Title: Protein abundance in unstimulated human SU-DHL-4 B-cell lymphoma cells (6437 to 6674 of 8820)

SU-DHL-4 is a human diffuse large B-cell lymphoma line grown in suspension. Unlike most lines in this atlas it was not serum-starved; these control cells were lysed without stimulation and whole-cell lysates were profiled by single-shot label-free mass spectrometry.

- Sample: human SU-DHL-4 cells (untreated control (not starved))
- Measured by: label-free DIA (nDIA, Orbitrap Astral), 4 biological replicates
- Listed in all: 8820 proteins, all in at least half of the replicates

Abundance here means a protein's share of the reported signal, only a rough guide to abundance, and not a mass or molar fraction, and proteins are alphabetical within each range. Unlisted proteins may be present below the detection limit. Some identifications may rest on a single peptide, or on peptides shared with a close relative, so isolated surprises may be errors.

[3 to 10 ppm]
- Protein ABHD13 (ABHD13) [Q7L211]
- Alpha/beta hydrolase domain-containing protein 17B (ABHD17B) [Q5VST6]
- Tyrosine-protein kinase ABL1 (ABL1) [P00519]
- Adrenocortical dysplasia protein homolog (ACD) [Q96AP0]
- Acetyl-coenzyme A synthetase, cytoplasmic (ACSS2) [Q9NR19]
- Actin maturation protease (ACTMAP) [Q5BKX5]
- 1-acyl-sn-glycerol-3-phosphate acyltransferase beta (AGPAT2) [O15120]
- UDP-N-acetylglucosamine transferase subunit ALG13 (ALG13) [Q9NP73]
- Centrosome-associated protein ALMS1 (ALMS1) [Q8TCU4]
- Activating molecule in BECN1-regulated autophagy protein 1 (AMBRA1) [Q9C0C7]
- Anaphase-promoting complex subunit 15 (ANAPC15) [P60006]
- Ankyrin repeat domain-containing protein 13D (ANKRD13D) [Q6ZTN6]
- Ankyrin repeat domain-containing protein 54 (ANKRD54) [Q6NXT1]
- AP-3 complex subunit mu-2 (AP3M2) [P53677]
- Amyloid beta precursor like protein 2 (APLP2) [Q06481]
- DNA dC->dU-editing enzyme APOBEC-3G (APOBEC3G) [Q9HC16]
- Histone-lysine N-methyltransferase ASH1L (ASH1L) [Q9NR48]
- Ubiquitin-like protein ATG12 (ATG12) [O94817]
- Cysteine protease ATG4A (ATG4A) [Q8WYN0]
- Protein BANP (BANP) [Q8N9N5]
- BCL-6 corepressor (BCOR) [Q6W2J9]
- Bridge-like lipid transfer protein family member 3B (BLTP3B) [A0JNW5]
- Basic helix-loop-helix ARNT-like protein 1 (BMAL1) [O00327]
- BMP-2-inducible protein kinase (BMP2K) [Q9NSY1]
- BLOC-1-related complex subunit 8 (BORCS8) [Q96FH0]
- Breast cancer type 2 susceptibility protein (BRCA2) [P51587]
- Seipin (BSCL2) [Q96G97]
- UPF0729 protein C18orf32 (C18orf32) [Q8TCD1]
- UPF0461 protein C5orf24 (C5orf24) [Q7Z6I8]
- Guanine nucleotide exchange factor C9orf72 (C9orf72) [Q96LT7]
- Caveolae-associated protein 1 (CAVIN1) [Q6NZI2]
- Chromobox protein homolog 2 (CBX2) [Q14781]
- CD320 antigen (CD320) [Q9NPF0]
- CD82 antigen (CD82) [P27701]
- CDK5 regulatory subunit-associated protein 2 (CDK5RAP2) [Q96SN8]
- Cerebellar degeneration-related protein 2 (CDR2) [Q01850]
- Centromere-associated protein E (CENPE) [Q02224]
- Centrosomal protein of 120 kDa (CEP120) [Q8N960]
- Cysteine-rich hydrophobic domain-containing protein 2 (CHIC2) [Q9UKJ5]
- Carbohydrate sulfotransferase 15 (CHST15) [Q7LFX5]
- CLK4-associating serine/arginine rich protein (CLASRP) [Q8N2M8]
- Dual specificity protein kinase CLK2 (CLK2) [P49760]
- Claspin (CLSPN) [Q9HAW4]
- Clavesin-2 (CLVS2) [Q5SYC1]
- Collagen alpha-3(IX) chain (COL9A3) [Q14050]
- Di-N-acetylchitobiase (CTBS) [Q01459]
- Dystroglycan 1 (DAG1) [Q14118]
- Death-associated protein kinase 3 (DAPK3) [O43293]
- DDB1- and CUL4-associated factor 6 (DCAF6) [Q58WW2]
- DENN domain-containing protein 11 (DENND11) [A4D1U4]
- Diacylglycerol kinase epsilon (DGKE) [P52429]
- Diacylglycerol kinase eta (DGKH) [Q86XP1]
- DNA (cytosine-5)-methyltransferase 3A (DNMT3A) [Q9Y6K1]
- Protein DOP1A (DOP1A) [Q5JWR5]
- Diphthine--ammonia ligase (DPH6) [Q7L8W6]
- Desmoplakin (DSP) [P15924]
- Dual specificity protein phosphatase 22 (DUSP22) [Q9NRW4]
- Dynein light chain Tctex-type 3 (DYNLT3) [P51808]
- EEF1A lysine methyltransferase 4 (EEF1AKMT4) [P0DPD7]
- Epithelial membrane protein 3 (EMP3) [P54852]
- Ectonucleotide pyrophosphatase/phosphodiesterase family member 3 (ENPP3) [O14638]
- Espin-like protein (ESPNL) [Q6ZVH7]
- Steroid hormone receptor ERR2 (ESRRB) [O95718]
- Protein FAM78A (FAM78A) [Q5JUQ0]
- Protein FAM98C (FAM98C) [Q17RN3]
- F-BAR and double SH3 domains protein 1 (FCHSD1) [Q86WN1]
- FYVE, RhoGEF and PH domain-containing protein 2 (FGD2) [Q7Z6J4]
- FIGNL1-interacting regulator of recombination and mitosis (FIRRM) [Q9NSG2]
- Peptidyl-prolyl cis-trans isomerase FKBP7 (FKBP7) [Q9Y680]
- Formin-like protein 3 (FMNL3) [Q8IVF7]
- Fibronectin type III and SPRY domain-containing protein 1 (FSD1) [Q9BTV5]
- Polypeptide N-acetylgalactosaminyltransferase 12 (GALNT12) [Q8IXK2]
- Polypeptide N-acetylgalactosaminyltransferase 14 (GALNT14) [Q96FL9]
- Glycerol-3-phosphate acyltransferase 1, mitochondrial (GPAM) [Q9HCL2]
- Homocysteine-responsive endoplasmic reticulum-resident ubiquitin-like domain member 1 protein (HERPUD1) [Q15011]
- Inhibitor of Bruton tyrosine kinase (IBTK) [Q9P2D0]
- Little elongation complex subunit 2 (ICE2) [Q659A1]
- Inhibitor of nuclear factor kappa-B kinase subunit epsilon (IKBKE) [Q14164]
- Zinc finger protein Pegasus (IKZF5) [Q9H5V7]
- INO80 complex subunit E (INO80E) [Q8NBZ0]
- Inositol hexakisphosphate kinase 1 (IP6K1) [Q92551]
- Ras GTPase-activating-like protein IQGAP3 (IQGAP3) [Q86VI3]
- Iron-responsive element-binding protein 2 (IREB2) [P48200]
- Insulin receptor substrate 1 (IRS1) [P35568]
- Inositol-trisphosphate 3-kinase C (ITPKC) [Q96DU7]
- KAT8 regulatory NSL complex subunit 3 (KANSL3) [Q9P2N6]
- Intermediate conductance calcium-activated potassium channel protein 4 (KCNN4) [O15554]
- BTB/POZ domain-containing protein KCTD5 (KCTD5) [Q9NXV2]
- Kinesin-like protein KIF18A (KIF18A) [Q8NI77]
- Kinesin-like protein KIF18B (KIF18B) [Q86Y91]
- Krueppel-like factor 13 (KLF13) [Q9Y2Y9]
- Kelch-like protein 11 (KLHL11) [Q9NVR0]
- Kelch-like protein 18 (KLHL18) [O94889]
- Kelch-like protein 22 (KLHL22) [Q53GT1]
- Lethal(3)malignant brain tumor-like protein 3 (L3MBTL3) [Q96JM7]
- Phospholysine phosphohistidine inorganic pyrophosphate phosphatase (LHPP) [Q9H008]
- Protein lin-52 homolog (LIN52) [Q52LA3]
- Lipase maturation factor 2 (LMF2) [Q9BU23]
- Phosphatidate phosphatase LPIN2 (LPIN2) [Q92539]
- Leucine-rich repeat-containing protein 7 (LRRC7) [Q96NW7]
- T-lymphocyte surface antigen Ly-9 (LY9) [Q9HBG7]
- Glycoprotein endo-alpha-1,2-mannosidase (MANEA) [Q5SRI9]
- Mitogen-activated protein kinase kinase kinase kinase 5 (MAP4K5) [Q9Y4K4]
- Mitogen-activated protein kinase 12 (MAPK12) [P53778]
- Microtubule-associated serine/threonine-protein kinase 2 (MAST2) [Q6P0Q8]
- MAP3K12-binding inhibitory protein 1 (MBIP) [Q9NS73]
- Metallo-beta-lactamase domain-containing protein 1 (MBLAC1) [A4D2B0]
- Myelin basic protein (MBP) [P02686]
- Nuclear protein MDM1 (MDM1) [Q8TC05]
- RNA-binding E3 ubiquitin-protein ligase MEX3C (MEX3C) [Q5U5Q3]
- Allergin-1 (MILR1) [Q7Z6M3]
- Misshapen-like kinase 1 (MINK1) [Q8N4C8]
- Protein AF1q (MLLT11) [Q13015]
- rRNA methyltransferase 2, mitochondrial (MRM2) [Q9UI43]
- Large ribosomal subunit protein mL42 (MRPL42) [Q9Y6G3]
- Transcription termination factor 1, mitochondrial (MTERF1) [Q99551]
- Mitochondrial ribosome-associated GTPase 2 (MTG2) [Q9H4K7]
- Phosphatidylinositol-3-phosphate phosphatase MTMR7 (MTMR7) [Q9Y216]
- Myosin-11 (MYH11) [P35749]
- N-acylethanolamine-hydrolyzing acid amidase (NAAA) [Q02083]
- Neurobeachin-like protein 1 (NBEAL1) [Q6ZS30]
- NADPH-dependent diflavin oxidoreductase 1 (NDOR1) [Q9UHB4]
- NADH dehydrogenase [ubiquinone] flavoprotein 3, mitochondrial (NDUFV3) [P56181]
- E3 ubiquitin-protein ligase NEDD4 (NEDD4) [P46934]
- Neuroepithelial cell-transforming gene 1 protein (NET1) [Q7Z628]
- Nuclear factor of activated T-cells, cytoplasmic 4 (NFATC4) [Q14934]
- Transcriptional repressor NF-X1 (NFX1) [Q12986]
- NF-X1-type zinc finger protein NFXL1 (NFXL1) [Q6ZNB6]
- Ninein (NIN) [Q8N4C6]
- NACHT, LRR and PYD domains-containing protein 13 (NLRP13) [Q86W25]
- Nocturnin (NOCT) [Q9UK39]
- Nuclear receptor subfamily 2 group F member 6 (NR2F6) [P10588]
- Nuclear receptor subfamily 4 group A member 3 (NR4A3) [Q92570]
- FMR1-interacting protein NUFIP1 (NUFIP1) [Q9UHK0]
- Protocadherin-17 (PCDH17) [O14917]
- Polycomb group RING finger protein 2 (PCGF2) [P35227]
- Polycomb group RING finger protein 6 (PCGF6) [Q9BYE7]
- [Pyruvate dehydrogenase (acetyl-transferring)] kinase isozyme 2, mitochondrial (PDK2) [Q15119]
- All trans-polyprenyl-diphosphate synthase PDSS2 (PDSS2) [Q86YH6]
- Peroxisomal membrane protein PEX13 (PEX13) [Q92968]
- Phagosome assembly factor 1 (PHAF1) [Q9BSU1]
- E3 SUMO-protein ligase PIAS4 (PIAS4) [Q8N2W9]
- DNA polymerase epsilon subunit 2 (POLE2) [P56282]
- DNA-directed RNA polymerase III subunit RPC7 (POLR3G) [O15318]
- RelA-associated inhibitor (PPP1R13L) [Q8WUF5]
- Serine/threonine-protein phosphatase 2A catalytic subunit beta isoform (PPP2CB) [P62714]
- Serine/threonine-protein phosphatase 2A regulatory subunit B'' subunit gamma (PPP2R3C) [Q969Q6]
- Proline-rich protein 12 (PRR12) [Q9ULL5]
- Homologous-pairing protein 2 homolog (PSMC3IP) [Q9P2W1]
- Phosphatidylinositol 3,4,5-trisphosphate 3-phosphatase and dual-specificity protein phosphatase PTEN (PTEN) [P60484]
- PWWP domain-containing protein 2A (PWWP2A) [Q96N64]
- R3H domain-containing protein 1 (R3HDM1) [Q15032]
- R3H domain-containing protein 2 (R3HDM2) [Q9Y2K5]
- Ras-related protein Rab-27B (RAB27B) [O00194]
- DNA endonuclease RBBP8 (RBBP8) [Q99708]
- Probable RNA-binding protein 23 (RBM23) [Q86U06]
- RCC1 and BTB domain-containing protein 1 (RCBTB1) [Q8NDN9]
- ATP-dependent DNA helicase Q4 (RECQL4) [O94761]
- Transcription factor RFX3 (RFX3) [P48380]
- DNA-binding protein RFX7 (RFX7) [Q2KHR2]
- Regulating synaptic membrane exocytosis protein 1 (RIMS1) [Q86UR5]
- Regulating synaptic membrane exocytosis protein 3 (RIMS3) [Q9UJD0]
- E3 ubiquitin-protein ligase RNF149 (RNF149) [Q8NC42]
- E3 ubiquitin-protein ligase RNF187 (RNF187) [Q5TA31]
- E3 ubiquitin-protein ligase RNF5 (RNF5) [Q99942]
- Probable ribosome biogenesis protein RLP24 (RSL24D1) [Q9UHA3]
- Reticulon-2 (RTN2) [O75298]
- RWD domain-containing protein 2B (RWDD2B) [P57060]
- Protein salvador homolog 1 (SAV1) [Q9H4B6]
- Protein SCAI (SCAI) [Q8N9R8]
- Stearoyl-CoA desaturase 5 (SCD5) [Q86SK9]
- Succinate dehydrogenase assembly factor 2, mitochondrial (SDHAF2) [Q9NX18]
- Epimerase family protein SDR39U1 (SDR39U1) [Q9NRG7]
- Sentrin-specific protease 5 (SENP5) [Q96HI0]
- Serine incorporator 3 (SERINC3) [Q13530]
- SH3 domain and tetratricopeptide repeat-containing protein 1 (SH3TC1) [Q8TE82]
- Sialate O-acetylesterase (SIAE) [Q9HAT2]
- Sialic acid-binding Ig-like lectin 10 (SIGLEC10) [Q96LC7]
- Mitochondrial coenzyme A transporter SLC25A42 (SLC25A42) [Q86VD7]
- UDP-galactose translocator (SLC35A2) [P78381]
- Zinc transporter ZIP3 (SLC39A3) [Q9BRY0]
- Sodium-dependent multivitamin transporter (SLC5A6) [Q9Y289]
- Solute carrier family 66 member 2 (SLC66A2) [Q8N2U9]
- Solute carrier family 67 member A1 (SLC67A1) [Q96BI1]
- Structure-specific endonuclease subunit SLX4 (SLX4) [Q8IY92]
- U11/U12 small nuclear ribonucleoprotein 35 kDa protein (SNRNP35) [Q16560]
- Sorting nexin-18 (SNX18) [Q96RF0]
- Sorting nexin-19 (SNX19) [Q92543]
- Spindlin interactor and repressor of chromatin-binding protein (SPINDOC) [Q9BUA3]
- Sepiapterin reductase (SPR) [P35270]
- Histone-lysine N-methyltransferase SUV39H2 (SUV39H2) [Q9H5I1]
- TGF-beta-activated kinase 1 and MAP3K7-binding protein 2 (TAB2) [Q9NYJ8]
- TBC1 domain family member 20 (TBC1D20) [Q96BZ9]
- TBC domain-containing protein kinase-like protein (TBCK) [Q8TEA7]
- Transcription elongation factor A N-terminal and central domain-containing protein 2 (TCEANC2) [Q96MN5]
- Tudor domain-containing protein 7 (TDRD7) [Q8NHU6]
- Tyrosine-protein kinase Tec (TEC) [P42680]
- Telomeric repeat-binding factor 1 (TERF1) [P54274]
- Transmembrane protein 19 (TMEM19) [Q96HH6]
- Tumor necrosis factor receptor superfamily member 17 (TNFRSF17) [Q02223]
- Activated CDC42 kinase 1 (TNK2) [Q07912]
- Poly [ADP-ribose] polymerase tankyrase-1 (TNKS) [O95271]
- Apoptosis-stimulating of p53 protein 2 (TP53BP2) [Q13625]
- Tumor protein p53-inducible nuclear protein 1 (TP53INP1) [Q96A56]
- Transcriptional-regulating factor 1 (TRERF1) [Q96PN7]
- E3 ubiquitin-protein ligase TRIM11 (TRIM11) [Q96F44]
- Tripartite motif-containing protein 3 (TRIM3) [O75382]
- Tripartite motif-containing protein 5 (TRIM5) [Q9C035]
- tRNA-splicing endonuclease subunit Sen2 (TSEN2) [Q8NCE0]
- 18S rRNA aminocarboxypropyltransferase (TSR3) [Q9UJK0]
- Tetratricopeptide repeat protein 13 (TTC13) [Q8NBP0]
- Titin (TTN) [Q8WZ42]
- Tubulin alpha chain-like 3 (TUBAL3) [A6NHL2]
- Tubby-related protein 3 (TULP3) [O75386]
- Thioredoxin domain-containing protein 15 (TXNDC15) [Q96J42]
- Ubiquitin-conjugating enzyme E2 J2 (UBE2J2) [Q8N2K1]
- Ubiquitin carboxyl-terminal hydrolase 20 (USP20) [Q9Y2K6]
- Vesicle-associated membrane protein 5 (VAMP5) [O95183]
- Guanine nucleotide exchange factor VAV3 (VAV3) [Q9UKW4]
- Transcription cofactor vestigial-like protein 4 (VGLL4) [Q14135]
- Vacuolar ATPase assembly protein VMA12 (VMA12) [Q8N511]
- Intermembrane lipid transfer protein VPS13B (VPS13B) [Q7Z7G8]
- GATOR2 complex protein WDR24 (WDR24) [Q96S15]
- WD repeat-containing protein 54 (WDR54) [Q9H977]
- WD repeat-containing protein WRAP73 (WRAP73) [Q9P2S5]
- WW domain-containing oxidoreductase (WWOX) [Q9NZC7]
- DNA repair protein complementing XP-A cells (XPA) [P23025]
- YY1-associated factor 2 (YAF2) [Q8IY57]
- Zinc finger and BTB domain-containing protein 2 (ZBTB2) [Q8N680]
- rRNA N(6)-adenosine-methyltransferase ZCCHC4 (ZCCHC4) [Q9H5U6]
- Palmitoyltransferase ZDHHC6 (ZDHHC6) [Q9H6R6]
- Zinc fingers and homeoboxes protein 3 (ZHX3) [Q9H4I2]
- Zinc finger protein with KRAB and SCAN domains 8 (ZKSCAN8) [Q15776]
- E3 SUMO-protein ligase ZNF451 (ZNF451) [Q9Y4E5]
- Zinc finger protein 524 (ZNF524) [Q96C55]
- Zinc finger protein 593 (ZNF593) [O00488]
- Zinc finger protein 768 (ZNF768) [Q9H5H4]
- Box C/D snoRNA protein 1 (ZNHIT6) [Q9NWK9]